CFAP53, Cilia- and flagella-associated protein 53 in Homo sapiens

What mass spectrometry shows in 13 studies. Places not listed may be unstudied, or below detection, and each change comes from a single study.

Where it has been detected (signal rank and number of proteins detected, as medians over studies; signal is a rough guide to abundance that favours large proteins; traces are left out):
sperm: rank 1000 of 4500 (6 studies, 500 to 2500)
air-liquid interface bronchial epithelial cultures (Homo sapiens with Rhinovirus C): rank 1100 of 1900 (1 study)
nasal epithelium ALI culture: rank 1900 of 4300 (1 study)
nasal epithelium ALI culture (Homo sapiens with Severe acute respiratory syndrome coronavirus 2): rank 2000 of 4300 (1 study)
honeycomb cyst airway: rank 1900 of 3500 (1 study)
bronchoalveolar lavage fluid: rank 2200 of 4600 (1 study)
testis: rank 3700 of 5700 (1 study)
T-REx-293 cells: rank 6200 of 8900 (1 study)

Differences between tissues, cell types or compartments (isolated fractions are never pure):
FOXJ1-positive vs FOXJ1-negative epithelium — laser-microdissected epithelial cells from human fallopian tube lesions and high-grade serous carcinoma — 3.3x higher (n=25)